# Hypothetical nucleotide binding protein (MMP0281) in Methanococcus maripaludis [Q6M0I9]

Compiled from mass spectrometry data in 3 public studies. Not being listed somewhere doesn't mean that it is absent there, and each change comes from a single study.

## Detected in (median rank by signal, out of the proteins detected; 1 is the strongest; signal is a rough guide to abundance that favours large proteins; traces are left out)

cultured cells; #180 of 730 (3 studies, 140 to 620)
cultured cells (Methanococcus maripaludis with Desulfovibrio vulgaris); #1900 of 3000 (1 study)

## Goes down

HR2 coculture sample 300 vs ancestral coculture, in syntrophic coculture of Methanococcus maripaludis and Desulfovibrio vulgaris: 2.5× (n=5)